== TG 22:5_22:5_22:6 ==

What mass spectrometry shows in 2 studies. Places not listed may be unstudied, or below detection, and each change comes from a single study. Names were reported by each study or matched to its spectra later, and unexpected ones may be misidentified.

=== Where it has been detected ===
- adrenal gland (Mus musculus) | 1 study
- kidney (Mus musculus) | 1 study
- testis (Mus musculus) | 1 study
- liver (Mus musculus) | 1 study

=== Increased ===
- liver of chow-fed mice | hepatocyte-specific Fitm2 knockout vs floxed control | 3.8-fold (n=5)

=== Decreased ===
- testis of 8-10 week old male C57BL/6J mice | Fads2 knockout vs wild type | 36-fold (n=3)